PADG_05822, Pyridoxal 5-phosphate synthase (glutamine hydrolyzing), Paracoccidioides brasiliensis

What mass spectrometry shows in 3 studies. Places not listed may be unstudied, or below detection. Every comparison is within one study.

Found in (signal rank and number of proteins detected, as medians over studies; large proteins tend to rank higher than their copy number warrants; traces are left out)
- yeast cells | no. 120 of 1200 (1 study)
- cultured cells | no. 250 of 1000 (2 studies, 110 to 380)

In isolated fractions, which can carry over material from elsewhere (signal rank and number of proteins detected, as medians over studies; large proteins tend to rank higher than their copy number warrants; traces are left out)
- cultured cells, extracellular vesicles | no. 28 of 660 (1 study)